Title: RIO1 (Serine/threonine-protein kinase RIO1), Saccharomyces cerevisiae

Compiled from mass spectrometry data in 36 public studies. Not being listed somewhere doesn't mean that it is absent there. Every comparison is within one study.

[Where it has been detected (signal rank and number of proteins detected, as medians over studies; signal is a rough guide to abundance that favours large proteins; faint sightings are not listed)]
• cultured cells [#2000 of 3700 (31 studies, middle half 1600 to 2300)]

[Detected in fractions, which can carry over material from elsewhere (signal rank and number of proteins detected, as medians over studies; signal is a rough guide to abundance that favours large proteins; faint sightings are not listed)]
• cultured cells, 78,000 g pellet [#360 of 2800 (1 study)]
• cultured cells, cytosol [#360 of 2600 (1 study)]
• cultured cells, 24,000 g pellet [#850 of 3400 (1 study)]
• cultured cells, 12,000 g pellet [#910 of 3600 (1 study)]
• cultured cells, chromatin [#1400 of 4600 (1 study)]

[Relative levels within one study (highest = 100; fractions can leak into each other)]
• fractions of cultured cells: ER membranes, Rtn1 immunoisolation 100, carbonate-washed membranes 58, crude membranes 44, whole 40
• fractions of cultured cells: cytosol 100, 78,000 g pellet 69, 24,000 g pellet 27, 1,000 g pellet 25, down to 3,000 g pellet 12

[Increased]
• Saccharomyces cerevisiae anchor-away strain cells; 42 °C for 30 min vs 25 °C, Hsf1-depleted Msn2/4-deleted cells: 1.6-fold (n=3)
• sucrose gradient fractions of formaldehyde-crosslinked cytoplasmic extracts from Saccharomyces cerevisiae BY4741 cells; 10 mM 3-AT (15 min) vs untreated, monosome fraction: 1.9-fold (n=4)
• Saccharomyces cerevisiae cells; 2 h recovery vs YPE growth, wild type: 2-fold (n=3)
• whole cells of Saccharomyces cerevisiae strain BY4741; oleate vs glucose as carbon source: 1.9-fold (n=4)

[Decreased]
• wild-type Saccharomyces cerevisiae cells grown in SCD medium; tunicamycin (4 h) vs untreated: 3.4-fold (n=4)
• Saccharomyces cerevisiae chemostat cultures at dilution rate 0.2 per hour; nitrogen limitation (C/N 30) vs carbon limitation: 1.6-fold (n=2)
• Saccharomyces cerevisiae chemostat cultures at dilution rate 0.2 per hour; nitrogen limitation (C/N 50) vs carbon limitation: 2.1-fold (n=2)
• Saccharomyces cerevisiae cells; 37 °C for 60 min vs 25 °C, Hsf1-depleted Msn2/4-deleted cells: 2-fold (n=3)
• whole-cell homogenate of Saccharomyces cerevisiae (strain SSY122) cells grown in SCD medium; 2 ug/ml tunicamycin (3 h) vs untreated: 6.3-fold (n=3)

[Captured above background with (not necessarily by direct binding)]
• anti-GFP pull-downs from rapamycin-treated Saccharomyces cerevisiae cells; eGFP-Atg8 pull-down (wild-type Ede1) vs untagged control: 2.9-fold (n=4)
• anti-GFP pull-downs from rapamycin-treated Saccharomyces cerevisiae cells; eGFP-Atg8 pull-down (Ede1 AIM mutant) vs untagged control: 4.2-fold (n=4)
• anti-GFP pull-downs from rapamycin-treated Saccharomyces cerevisiae cells; eGFP-Atg8 pull-down vs untagged control: 23-fold (n=4)

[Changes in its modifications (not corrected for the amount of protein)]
• S2 phosphorylation (Q12196): Saccharomyces cerevisiae cells grown in synthetic dextrose complete medium; rapamycin for 1 h vs untreated, in npr1 deletion cells: 2.3-fold lower (n=3)
• S376 phosphorylation (Q12196): Saccharomyces cerevisiae wild-type cells grown in synthetic dextrose complete medium; nitrogen starvation vs exponential growth, wild type: 2.6-fold higher (n=6)